**Gallus gallus MRPL9 (39S ribosomal protein L9, mitochondrial) [A0A1D5PRM3]**

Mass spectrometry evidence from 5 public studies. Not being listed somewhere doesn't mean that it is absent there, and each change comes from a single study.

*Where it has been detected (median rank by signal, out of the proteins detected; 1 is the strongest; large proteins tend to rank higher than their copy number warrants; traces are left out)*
* midbrain  #1400 of 5800 (1 study)
* DT40 cells  #1800 of 6100 (1 study)
* chondrogenic micromass culture  #2000 of 5900 (1 study)
* bursa of Fabricius (Gallus gallus with Reticuloendotheliosis virus)  #3000 of 5600 (1 study)

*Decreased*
* chondrogenic micromass cultures from chicken embryonic limb bud chondroprogenitor cells | day 15 vs day 1 of chondrogenic culture | 2.2× (n=3)
* chondrogenic micromass cultures from chicken embryonic limb bud chondroprogenitor cells | day 6 vs day 1 of chondrogenic culture | 2.2× (n=3)

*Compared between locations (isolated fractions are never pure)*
* Gallus gallus embryo cells | migrasomes (trypsin) vs cell body | 1.4× higher (n=2)